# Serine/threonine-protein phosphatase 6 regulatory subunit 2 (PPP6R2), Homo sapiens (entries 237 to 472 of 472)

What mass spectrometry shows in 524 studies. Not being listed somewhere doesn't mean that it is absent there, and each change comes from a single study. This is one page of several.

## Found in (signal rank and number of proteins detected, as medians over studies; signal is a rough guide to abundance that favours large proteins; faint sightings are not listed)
• brain endothelial cells  rank 4000 of 8500 (1 study)
• skin fibroblasts  rank 3100 of 4900 (4 studies, 1800 to 3700)
• Caco-2 cells (Homo sapiens with Severe acute respiratory syndrome coronavirus 2)  rank 3200 of 5200 (1 study)
• neutrophils  rank 3100 of 5000 (1 study)
• CD4+CCR6+ T cells  rank 3100 of 5000 (1 study)
• MDA-MB-468 cells  rank 3600 of 6700 (3 studies, 1900 to 4000)
• HEK293T cells  rank 3600 of 6700 (18 studies, middle half 3100 to 4500)
• A-498 cells  rank 3800 of 7400 (1 study)
• OCI-AML3 cells  rank 3200 of 5100 (2 studies, 2800 to 3500)
• retinal pigment epithelium  rank 3700 of 7100 (1 study)
• MOLT-4 cells  rank 3300 of 5600 (2 studies, 3100 to 3600)
• pancreatic cancer cells  rank 3700 of 7000 (2 studies, 3500 to 3900)
• HFFF-TERT fibroblasts (Homo sapiens with Human betaherpesvirus 5)  rank 3900 of 7800 (1 study)
• MOLM-13 cells  rank 3900 of 7600 (2 studies, 3400 to 4400)
• BJ-5ta cells  rank 3600 of 6400 (1 study)
• OE33 cells  rank 3300 of 5500 (1 study)
• EOL-1 cells  rank 3400 of 5900 (1 study)
• MV4-11 cells  rank 3800 of 7000 (4 studies, 3500 to 4100)
• jejunal mucosa  rank 3600 of 6400 (1 study)
• endothelial colony forming cells  rank 4100 of 8300 (1 study)
• T2 cells  rank 3100 of 4700 (1 study)
• SD-1 cells  rank 3400 of 5700 (1 study)
• ML-2 cells  rank 3500 of 5800 (1 study)
• Merkel cell carcinoma xenograft tumor (Homo sapiens with Mus musculus)  rank 4700 of 11000 (1 study)
• QBI-293 cells  rank 3800 of 7000 (1 study)
• MM6 cells  rank 3500 of 5900 (1 study)
• SUM159PT cells  rank 3400 of 5600 (3 studies, 2000 to 4700)
• HFFF2 cells  rank 3800 of 6700 (1 study)
• right atrium  rank 3300 of 5200 (2 studies, 3300 to 3400)
• iPSC-derived retinal pigment epithelium  rank 4000 of 7600 (1 study)
• A549-ACE2 cells  rank 3500 of 5700 (1 study)
• Ishikawa cells  rank 3800 of 6800 (1 study)
• Ewing sarcoma xenograft tumors (Homo sapiens with Mus musculus)  rank 3500 of 5600 (1 study)
• cancer cell lines  rank 3900 of 6900 (2 studies, 3500 to 4300)
• monocyte-derived macrophages  rank 3500 of 5700 (4 studies, 2900 to 4000)
• soleus muscle  rank 3500 of 5800 (1 study)
• colon cancer cells  rank 3700 of 6100 (1 study)
• articular chondrocytes  rank 4000 of 7200 (1 study)
• JeKo-1 cells  rank 3500 of 5500 (1 study)
• microglia  rank 4000 of 7200 (1 study)
• K562 cells  rank 4000 of 7200 (12 studies, middle half 3400 to 4400)
• blastocyst  rank 3600 of 5800 (1 study)
• TT cells  rank 4300 of 8100 (1 study)
• NCI-H1975 cells  rank 4200 of 7900 (1 study)
• Mono-Mac-6 cells  rank 3700 of 6000 (1 study)
• MCF7 and T47D cells  rank 4100 of 7400 (1 study)
• CD34+ hematopoietic stem/progenitor cells  rank 4000 of 7000 (1 study)
• A2780 cells  rank 4200 of 7600 (2 studies, 3700 to 4600)
• AsPC-1 cells  rank 3900 of 6700 (1 study)
• induced pluripotent stem cells  rank 4300 of 7900 (7 studies, 3000 to 5300)
• exocrine pancreas  rank 4000 of 6700 (1 study)
• THP-1 cells  rank 3800 of 6100 (7 studies, 3300 to 4800)
• PLB-985 cells  rank 3700 of 5900 (1 study)
• HT-29 cells  rank 4400 of 8300 (4 studies, 2500 to 5400)
• NB1 cells  rank 4400 of 8300 (2 studies, 3500 to 5400)
• AML cells  rank 3800 of 6200 (2 studies, 3200 to 4500)
• HFFF2 cells (Homo sapiens with Human betaherpesvirus 5)  rank 4000 of 6800 (1 study)
• GP2d cells  rank 4000 of 6700 (1 study)
• left atrium  rank 3600 of 5300 (1 study)
• LGG275 astrocytoma cells  rank 3600 of 5300 (1 study)
• HAP1 cells  rank 4200 of 7100 (8 studies, middle half 3300 to 4500)
• SW1990 cells  rank 4100 of 7000 (1 study)
• brain organoids (Homo sapiens with Oropouche virus)  rank 3600 of 5200 (1 study)
• OPM-2 cells  rank 4500 of 8100 (1 study)
• HEK293 cells  rank 4200 of 7200 (20 studies, middle half 3300 to 4600)
• bone marrow mesenchymal stem cells  rank 3700 of 5500 (2 studies, 2700 to 4700)
• SW480 cells  rank 4600 of 8500 (3 studies, 2800 to 5000)
• HCCLM3 cells  rank 3800 of 5800 (1 study)
• DKFZ-BT66 cells  rank 3800 of 5700 (1 study)
• U937 cells  rank 4300 of 7300 (1 study)
• U2OS cells  rank 4400 of 7500 (8 studies, middle half 3200 to 4600)
• mobilized peripheral blood CD34+ cells  rank 4600 of 8300 (1 study)
• tumor  rank 4000 of 6200 (1 study)
• jejunal enterocytes  rank 4000 of 6200 (1 study)
• vertebra  rank 3800 of 5700 (1 study)
• iPSC-derived midbrain progenitor cells  rank 4200 of 6700 (1 study)
• tumor pericytes  rank 3800 of 5600 (1 study)
• SIG-M5 cells  rank 3900 of 5800 (1 study)
• SEM cells  rank 4600 of 8100 (1 study)
• LP-1 cells  rank 4600 of 8100 (1 study)
• T-ALL cells  rank 4500 of 7500 (1 study)
• LPS141 cells  rank 4200 of 6600 (1 study)
• H441 cells  rank 4600 of 7700 (2 studies, 3900 to 5300)
• colorectal tumor  rank 5200 of 10000 (1 study)
• LM2 cells  rank 4500 of 7400 (1 study)
• EGI-1 cells  rank 4000 of 5800 (1 study)
• NCI-H2030 cells  rank 4100 of 6200 (1 study)
• iPSC-derived midbrain dopaminergic neurons  rank 4300 of 6800 (2 studies, 4200 to 4400)
• leukemic stem/progenitor cells  rank 4600 of 7800 (1 study)
• brain microvascular endothelial cells  rank 4200 of 6500 (2 studies, 3700 to 4800)
• HMy2.C1R cells  rank 4600 of 7700 (1 study)
• telencephalic organoids  rank 4000 of 5900 (1 study)
• ARPE-19 cells  rank 4800 of 8300 (1 study)
• synovial membrane  rank 4400 of 7000 (1 study)
• BT-549 cells  rank 4600 of 7500 (1 study)
• SW620 cells  rank 4700 of 7900 (1 study)
• MIA PaCa-2 cells  rank 4400 of 6800 (3 studies, 2400 to 4500)
• cholangiocytes  rank 4600 of 7500 (1 study)
• esophagus  rank 4100 of 6000 (1 study)
• KG-1 cells  rank 4200 of 6000 (1 study)
• NB4 cells  rank 4200 of 6000 (1 study)
• GSC456 glioblastoma stem cells  rank 4500 of 7000 (1 study)
• skin tumor  rank 4500 of 6500 (1 study)
• osteoblasts  rank 4700 of 7100 (1 study)
• MCF10A cells  rank 4800 of 7400 (3 studies, 2600 to 5000)
• fibroblasts (Homo sapiens with human cytomegalovirus)  rank 4600 of 6600 (1 study)
• T-REx-293 cells  rank 5400 of 8900 (1 study)
• BE(2)-C cells  rank 4900 of 7400 (1 study)
• A431 cells  rank 5100 of 7900 (1 study)
• SK-MEL-147 cells  rank 5200 of 8000 (1 study)
• HEK293 Flp-In cells  rank 5400 of 8400 (1 study)
• BLM cells  rank 5300 of 7700 (1 study)
• head and neck squamous cell carcinoma tumor  rank 6300 of 9200 (1 study)

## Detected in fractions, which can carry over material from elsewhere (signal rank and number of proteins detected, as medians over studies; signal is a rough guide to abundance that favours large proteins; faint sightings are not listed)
• brain white matter, myelin  rank 560 of 4600 (1 study)
• Jurkat cells, extracellular vesicles  rank 900 of 3600 (1 study)
• angular gyrus, sarkosyl-insoluble fraction  rank 1800 of 7500 (1 study)

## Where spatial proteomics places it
• cytosol  U2OS cells, NCI-H727 cells, HEK293 cells, SGBS adipocytes, SGBS preadipocytes, CFBE41o- cells

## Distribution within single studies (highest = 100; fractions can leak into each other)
• SK-BR-3 cells 100, HCC70 cells 90, HCC1569 cells 77, HCC1187 cells 73, down to HCC1954 cells 51
• HCC1143 cells 100, HCC1419 cells 90, HCC38 cells 80, BT-20 cells 55, down to MDA-MB-157 cells 24
• SUM185PE cells 100, MDA-MB-468 cells 60, MDA-MB-453 cells 59, HCC1599 cells 57, down to HCC2157 cells 40
• hepatocytes 100, hepatic stellate cells 18, liver sinusoidal endothelial cells 12, Kupffer cells 11
• foreskin fibroblasts 100, embryoid bodies 68, induced pluripotent stem cells 51
• foreskin fibroblasts 100, embryoid bodies 76, embryonic stem cells 53
• SKM-1 cells 100, MM1 cells 99, OCI-AML5 cells 85, Kasumi-1 cells 79, down to U-937 cells 12
• G-361 cells 100, SK-MEL-1 cells 57, SK-MEL-3 cells 50, RPMI-7951 cells 32, down to SH-4 cells 19
• COR-L24 cells 100, TT cells 32
• Jurkat cells 100, HEK293T cells 55, CAL-33 cells 49, SK-N-AS cells 19
• Hep3B cells 100, Huh7 cells 99, HepG2 cells 50, PLC/PRF/5 cells 34, down to SNU-182 cells 8
• Panc 10.05 cells 100, MIA PaCa-2 cells 36, HPAC cells 20, AsPC-1 cells 16, down to PANC-1 cells 6
• Hep3B cells 100, Huh7 cells 99, HepG2 cells 50, PLC/PRF/5 cells 34, down to PH5CM-LTb1 cells 4

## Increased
• human 22Rv1 prostate cancer cells vs human RWPE-1 benign prostate epithelial cells; 22Rv1 prostate cancer cells vs benign RWPE-1 cells, both in MEM: 2x (n=3)
• human C3A hepatocellular carcinoma cells; 3D culture vs 2D culture: 1.6x (n=3)
• human Calu-3 cells; SARS-CoV-2 infection (24 h) vs mock: 1.3x (n=3)
• human cerebral organoids derived from stem cells; day 70 vs day 0 of differentiation: 1.6x (n=4)
• human cerebral organoids derived from stem cells; day 120 vs day 0 of differentiation: 1.5x (n=4)
• 10-week cortical organoids differentiated from human induced pluripotent stem cells vs human induced pluripotent stem cells (UCLiOO017-A-1 line); cortical organoids (IDMA medium) vs undifferentiated iPSCs: 12x (n=3)
• 10-week cortical organoids differentiated from human induced pluripotent stem cells vs human induced pluripotent stem cells (UCLiOO017-A-1 line); cortical organoids (BrainPhys medium) vs undifferentiated iPSCs: 9.7x (n=3)
• human neural stem cells differentiated in culture for 14 days vs human neural stem cells in culture; 14 days of differentiation (PBS) vs undifferentiated: 1.9x (n=3)
• adipocytes differentiated in culture from stromal vascular fraction cells of human subcutaneous adipose tissue; rosiglitazone vs solvent control: 2.1x (n=7)
• embryoid bodies differentiated from human HS980 embryonic stem cells vs human HS980 embryonic stem cells; embryoid body differentiation vs undifferentiated stem cells: 1.4x (n=3)
• human embryonic stem cell-derived skeletal muscle myotubes (GENEA016 line) differentiated in culture; testosterone, follistatin and myokine cocktail combined vs untreated: 1.7x (n=3)
• proliferative early-passage human IMR90 lung fibroblasts; Inflachromene (5 days) vs untreated: 1.5x (n=3)
• H9 human embryonic stem cells differentiating into induced neurons by NGN2 induction; day 1 vs day 0 of neuronal differentiation: 1.4x (n=2)
• H9 human embryonic stem cells differentiating into induced neurons by NGN2 induction; day 2 vs day 0 of neuronal differentiation: 1.8x (n=2)
• H9 human embryonic stem cells differentiating into induced neurons by NGN2 induction; day 4 vs day 0 of neuronal differentiation: 2.2x (n=2)
• H9 human embryonic stem cells differentiating into induced neurons by NGN2 induction; day 6 vs day 0 of neuronal differentiation: 2.3x (n=2); this study has 3 more such comparisons
• human iPSC-derived cells carrying doxycycline-inducible NGN2, cultured feeder-free; day 7 of neuronal induction vs undifferentiated iPSCs: 4x (n=3)
• human iPSC-derived cells carrying doxycycline-inducible NGN2, cultured feeder-free; day 14 of neuronal induction vs undifferentiated iPSCs: 3.2x (n=3)
• human induced pluripotent stem cells differentiated into keratinocytes in culture; day 17 of differentiation vs day 0: 2.3x (n=5)
• human KOLF2.1J iPSCs differentiated into neurons in culture; day 3 of neuronal differentiation vs undifferentiated iPSCs: 1.5x (n=5)
• human KOLF2.1J iPSCs differentiated into neurons in culture; day 7 of neuronal differentiation vs undifferentiated iPSCs: 1.7x (n=5)
• human KOLF2.1J iPSCs differentiated into neurons in culture; day 10 of neuronal differentiation vs undifferentiated iPSCs: 2.5x (n=5)
• human KOLF2.1J iPSCs differentiated into neurons in culture; day 14 of neuronal differentiation vs undifferentiated iPSCs: 2.8x (n=5); this study has 2 more such comparisons
• human Ff-I01 iPSCs differentiated into hepatocyte-like cells in 2D culture; day 13 of differentiation vs day 0 iPSCs: 1.6x (n=3)
• human Ff-I01 iPSCs differentiated into hepatocyte-like cells in 2D culture; day 17 of differentiation vs day 0 iPSCs: 1.9x (n=2)
• human Ff-I01 iPSCs differentiated into hepatocyte-like cells in 2D culture; day 21 of differentiation vs day 0 iPSCs: 2.3x (n=3)
• immortalized human KM155C25 skeletal muscle satellite cells; differentiation day 2 (48 h) vs proliferating myoblasts (day -1): 1.3x (n=3)
• immortalized human KM155C25 skeletal muscle satellite cells; differentiation day 3 (72 h) vs proliferating myoblasts (day -1): 1.4x (n=3)
• immortalized human KM155C25 skeletal muscle satellite cells; differentiation day 4 (96 h) vs proliferating myoblasts (day -1): 1.6x (n=3)
• fresh-frozen tumour tissue from patients with liver or bile duct cancers; hepatocellular carcinoma vs intrahepatic cholangiocarcinoma on normal liver: 6.4x (n=6)
• human LM3 hepatocellular carcinoma cells; MALAT1 knockdown vs negative control: quantified only in MALAT1 knockdown (n=3)
• human LNCaP prostate cancer cells vs human RWPE-1 benign prostate epithelial cells; LNCaP prostate cancer cells vs benign RWPE-1 cells, both in MEM: 1.7x (n=3)
• human MDA-MB-231 breast cancer cells; palbociclib (7 days) vs DMSO, in serum-containing medium: 1.4x (n=2)
• primary human myotubes differentiated in culture from skeletal muscle myoblasts in serum-free medium; day 10 vs day 1 of differentiation, without IGF1: 1.6x (n=4)
• pancreatic cells differentiated in vitro from human embryonic stem cell line HUES8; day 59 duct-like organoids vs day 13 pancreatic progenitors: 1.5x (n=3)
• human PC3 prostate cancer cells vs human RWPE-1 benign prostate epithelial cells; PC3 prostate cancer cells vs benign RWPE-1 cells, both in MEM: 2.3x (n=3)
• human ReNcell neural stem cells differentiated into neurons; day 3 vs day 0 of neuronal induction, 2D culture: 1.5x (n=2)
• human ReNcell neural stem cells differentiated into neurons; day 8 vs day 0 of neuronal induction, 2D culture: 1.5x (n=2)
• human ReNcell neural stem cells differentiated into neurons; day 18 vs day 0 of neuronal induction, 2D culture: 1.4x (n=2)
• human SEM B-cell acute lymphoblastic leukemia cells carrying an auxin-inducible degron on CTCF; CTCF degradation by IAA (48 h) vs untreated: 1.4x (n=3)
• human SH-SY5Y neuroblastoma cells; differentiated vs undifferentiated, wild type: 1.6x (n=3)
• in vitro stimulated primary human T cells; chronic vs acute stimulation at day 6: 3.6x (n=3)
• human VCaP prostate cancer cells after 2 days in hormone-deprived medium; 1 nM R1881 for 28 h vs DMSO: 1.5x (n=3)
• tissue-engineered human veins; reconditioning with whole blood vs decellularized: 1.6x (n=15)

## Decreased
• primary B cells isolated from human peripheral blood and cultured; EBV infection (2 days) vs uninfected: 1.3x (n=3)
• primary B cells isolated from human peripheral blood and cultured; EBV infection (4 days) vs uninfected: 1.4x (n=3)
• primary B cells isolated from human peripheral blood and cultured; EBV infection (7 days) vs uninfected: 1.3x (n=3)
• frontal cortex tissue homogenates from human donors; cerebral amyloid angiopathy vs non-demented controls (Braak 0-3): 1.6x (n=5)
• human HCT116 colon cancer cells; 40 µM berberine vs DMSO control: quantified only in control (n=3, technical repeats)
• human FreeStyle 293-F (HEK293) suspension cells; AAV5 triple transfection (72 h) vs mock transfection: 1.7x (n=3)
• human HEK293T cells; MG132 vs DMSO in cysteine-free medium: 2.1x (n=4)
• human HFF-1 foreskin fibroblasts; HCMV infection (72 h) vs mock, in ZAP knockout cells: 1.8x (n=4)
• human HMC3 microglial cells; narciclasine (24 h) vs DMSO: 1.7x (n=3)
• human K029A melanoma cells; chronic BRAF-inhibitor resistant vs parental, both DMSO-treated: 2.7x (n=3)
• formalin-fixed paraffin-embedded liver tissue from patients with hepatocellular carcinoma; lymphocyte-rich hepatocellular carcinoma vs adjacent normal tissue: 2.4x (n=13)
• immune cell-depleted cell pellets (tumor, hepatocyte and stromal cells) from liver tissue of patients with hepatocellular carcinoma; hepatocellular carcinoma tumor vs adjacent non-tumorous liver: 1.6x (n=29)
• in vitro differentiated human SGBS adipocytes; 10 µM TBBPA vs DMSO (8 days): 2x (n=4)
• in vitro differentiated human SGBS adipocytes; 10 µM TCBPA vs DMSO (8 days): 1.6x (n=4)
• 3D aggregates of human embryonic stem cell-derived cardiomyocytes (H9 line), 60 days old; sham-irradiated cultures at 7 days vs 1 day: 2.3x (n=5)
• human THP-1 cells; Semliki Forest virus infection vs mock: 1.6x (n=4)
• primary human umbilical vein endothelial cells (HUVEC); 1 mM glyoxal (48 h) vs untreated: 1.5x (n=4)

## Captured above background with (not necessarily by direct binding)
• anti-FLAG pull-downs from human 293GP cells; FLAG-RSK3 pull-down vs empty FLAG vector pull-down: quantified only in FLAG-RSK3 (n=3)
• streptavidin pull-downs of biotinylated proteins from human cells with doxycycline-inducible TurboID fusions; RAF1 catalytic domain-TurboID vs GFP-TurboID, both in full medium: 2.1x (n=3)
• streptavidin pull-downs of biotinylated proteins from human cells with doxycycline-inducible TurboID fusions; RAF1 catalytic domain-TurboID vs GFP-TurboID, both serum starved for 20 h: 2.2x (n=3)
• streptavidin pull-downs of biotinylated proteins from human cells with doxycycline-inducible TurboID fusions; RAF1 catalytic domain-TurboID vs GFP-TurboID, both amino acid starved for 30 min: 2.6x (n=3)
• anti-HA pull-downs from human cultured cells arrested in mitosis with nocodazole and treated with BI-2536; PLK1-3HA pull-down vs control pull-down: 12x (n=6)
• streptavidin pull-downs of biotinylated proteins from human HEK293 DPP9 knockout Flp-In T-REx cells; HA-miniTurboID-DPP9 S730A pull-down vs cells without bait, both with thapsigargin: quantified only in mTB-DPP9 S730A bait (n=2)
• GlcNAz click-chemistry pull-downs from human HEK293T cells; GlcNAz labeling vs no GlcNAz: 4.9x (n=3)
• anti-GFP pull-downs from human HEK293T cells transiently expressing GFP-fusion proteins; GFP-TRIB3 pull-down vs GFP alone: 12x (n=3)
• anti-GFP pull-downs from human HEK293T cells transiently expressing GFP-fusion proteins; GFP-TRIB3 N-terminal deletion pull-down vs GFP alone: 6.5x (n=3)
• anti-GFP pull-downs from human HEK293T cells transiently expressing GFP-fusion proteins; GFP-TRIB3 C-terminal deletion pull-down vs GFP alone: 16x (n=3)
• streptavidin pull-downs from human HEK293T (Flp-In T-REx 293) cells with tetracycline-induced expression of the biotin ligase BirA*, grown with biotin; PSMA4-BirA* pull-down vs BirA* alone: 3.4x (n=4)
• native mononucleosome chromatin immunoprecipitates from human HEK293T cells; VPS72 antibody IP vs GFP antibody IP: quantified only in VPS72 IP (n=2)
• anti-HA immunoprecipitates from thymidine-synchronized S-phase human MV4-11 cells; HA-AURORA A pull-down vs empty vector control: quantified only in AURKA bait (n=2)
• anti-HA immunoprecipitates from thymidine-synchronized S-phase human MV4-11 cells; HA-AURORA A pull-down vs empty vector control, both with RNase treatment: quantified only in AURKA bait +RNase (n=2)
• anti-TY-1 pull-downs from human RPE1 hTERT TP53-/- BRCA1-/- cells with dox-inducible BRCA1 constructs; BRCA1 lacking exon 11 pull-down vs empty vector pull-down: quantified only in BRCA1 delta11 (n=3)
• anti-Flag pull-downs from human SW620 colorectal cancer cells; SLAP-Flag pull-down vs control pull-down: 3.4x (n=3)
• APEX2 proximity-labelling streptavidin pull-downs from human U2OS Flp-In T-REx cells expressing mitochondria-anchored FRB-FIS1; APEX2-ULK1 wild type vs APEX2 alone, both tethered to mitochondria: 3.6x (n=3)

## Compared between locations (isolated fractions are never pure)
• Homo sapiens; cancer-associated fibroblasts vs cancer cell lines: 2x higher (n=3)
• Homo sapiens CD4+ T cells; nucleus vs cytosol, resting cells: 4.2x lower (n=3)
• Homo sapiens CD4+ T cells; membrane/organelle fraction vs cytosol, resting cells: 3.2x lower (n=3)
• cortical brain tissue of healthy adult humans; isolated cerebral vessels vs bulk cortical tissue: 3.8x lower (n=4)
• Homo sapiens; fibroblasts vs iPSCs: 1.8x higher (n=3)
• Homo sapiens; foreskin fibroblasts vs HS980 embryonic stem cells: 1.9x higher (n=3)
• Homo sapiens HEK293F cells; nuclear fraction vs cytoplasmic fraction: 1.9x lower (n=4)
• human HEK293T cells expressing cleavable epitope-tagged REEP5; microsomes vs cell lysate: 1.6x lower (n=3)
• Homo sapiens; hepatic stellate cells vs hepatocytes: 4.2x lower (n=3)
• Homo sapiens; HepG2 cells vs PH5CH hepatocytes: 3.2x higher (n=3)
• Homo sapiens; HT-29 cells vs iPSCs: 1.3x higher (n=3)
• Homo sapiens; liver sinusoidal endothelial cells vs hepatocytes: 7.7x lower (n=3)
• Homo sapiens; islets vs exocrine tissue, non-pregnant: 1.8x higher (n=6)
• Homo sapiens; RKO cells vs iPSCs: 1.6x higher (n=3)

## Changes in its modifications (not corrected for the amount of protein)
• S289 phosphorylation (O75170): washed blood platelets from healthy adult volunteers; CRP-XL (10 µg/ml, 5 min) vs resting: 2.2x higher (n=5)
• S289 phosphorylation (O75170): human HCT116 cells; Salmonella infection (30 min) vs uninfected: 1.6x higher (n=3)
• S289 phosphorylation (O75170): human HCT116 cells; Salmonella infection for 2 h vs 30 min: 1.6x lower (n=3)
• S662 phosphorylation (O75170): human ML-1 cells; 10% serum (10 min) vs untreated: 4.5x higher (n=4)
• S680 phosphorylation (O75170): human retinal pigment epithelial cells; okadaic acid vs untreated: 1.7x higher (n=3)
• S771 phosphorylation (O75170): human BL-2 Burkitt lymphoma cells; 30 min anti-IgM stimulation vs unstimulated, both with DMSO solvent: 1.6x higher (n=2)
• S771 phosphorylation (O75170): human cardiac myocytes (HCM) in culture; 10% serum (10 min) vs untreated: 2x lower (n=4)
• S771 phosphorylation (O75170): human RPE-1 retinal pigment epithelial cells; kinase-dead DYRK1A(K188R)-SFB vs wild-type DYRK1A-SFB overexpression: 1.6x lower (n=4)
• S771 phosphorylation (O75170): differentiated human SGBS adipocytes at day 12; 2 µM rosiglitazone vs solvent control: 2.3x higher (n=4)
• S771 phosphorylation (O75170): human U251 glioblastoma cells; 10 µM L41 (72 h) vs untreated: 1.9x lower (n=4)
• S877 phosphorylation (O75170): human cardiac myocytes (HCM) in culture; 10% serum (10 min) vs untreated: 7.2x higher (n=4)
• S877 phosphorylation (O75170): human DLD-1 cells; 10% serum (10 min) vs untreated: 5.9x higher (n=4)
• S877 phosphorylation (O75170): human ML-1 cells; 10% serum (10 min) vs untreated: 8.6x higher (n=4)
• T430 phosphorylation (O75170): human cardiac myocytes (HCM) in culture; 10% serum (10 min) vs untreated: 3.1x higher (n=4)